**PALM (Paralemmin-1), Macaca mulatta**

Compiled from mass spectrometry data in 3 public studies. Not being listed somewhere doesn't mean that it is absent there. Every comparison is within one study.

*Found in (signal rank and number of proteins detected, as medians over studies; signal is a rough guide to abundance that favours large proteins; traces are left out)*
* frontal pole; #220 of 6000 (1 study)
* superior temporal gyrus; #250 of 6000 (1 study)
* supramarginal gyrus; #270 of 6200 (1 study)
* entorhinal cortex; #150 of 1300 (1 study)
* hypothalamus; #360 of 6100 (1 study)
* primary visual cortex; #180 of 1200 (1 study)
* dorsolateral prefrontal cortex; #180 of 1100 (1 study)
* uterus; #800 of 4800 (1 study)
* fallopian tube; #1000 of 6400 (1 study)
* hippocampus; #1200 of 5800 (1 study)
* kidney; #1400 of 5900 (1 study)
* thyroid gland; #1600 of 5000 (1 study)
* pituitary gland; #1900 of 7200 (1 study)
* ovary; #1500 of 4400 (1 study)
* cecum; #1900 of 6500 (1 study)
* heart; #1500 of 3300 (1 study)
* ileocecum; #2000 of 5300 (1 study)
* skin of back; #2100 of 5300 (1 study)
* femoral artery; #1700 of 3500 (1 study)
* duodenum; #2300 of 5900 (1 study)
* carotid artery; #2100 of 4500 (1 study)
* spleen; #2600 of 6400 (1 study)
* liver; #2500 of 4900 (1 study)
* lung; #3000 of 6200 (1 study)
* aortic arch; #2900 of 4800 (1 study)
* adrenal gland; #3800 of 7100 (1 study)
* pancreas; #3300 of 5300 (1 study)
* stomach; #4000 of 6600 (1 study)

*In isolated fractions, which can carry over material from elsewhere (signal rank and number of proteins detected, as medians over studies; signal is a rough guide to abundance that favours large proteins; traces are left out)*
* prefrontal cortex, heat-stable fraction; #54 of 1200 (1 study)